# Borcs7 (BLOC-1-related complex subunit 7) in Rattus norvegicus

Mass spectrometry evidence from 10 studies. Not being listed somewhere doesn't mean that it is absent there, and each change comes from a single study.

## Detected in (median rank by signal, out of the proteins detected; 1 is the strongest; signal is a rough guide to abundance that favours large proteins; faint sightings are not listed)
frontal cortex; rank 2400 of 4800 (1 study)
hippocampus; rank 3300 of 8500 (2 studies, 1500 to 5000)
glomerulus; rank 2900 of 6200 (1 study)
testis; rank 3000 of 5600 (1 study)
cerebellar white matter; rank 3300 of 4900 (1 study)
kidney tubules; rank 3700 of 5900 (1 study)
bone marrow mesenchymal stromal cells; rank 4100 of 7300 (1 study)
neurointermediate lobe of pituitary; rank 4100 of 6800 (1 study)
INS-1E cells; rank 6100 of 10000 (1 study)

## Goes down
iE-DAP (24 h) vs untreated — rat alveolar macrophage NR8383 cells — 1.5× (n=4)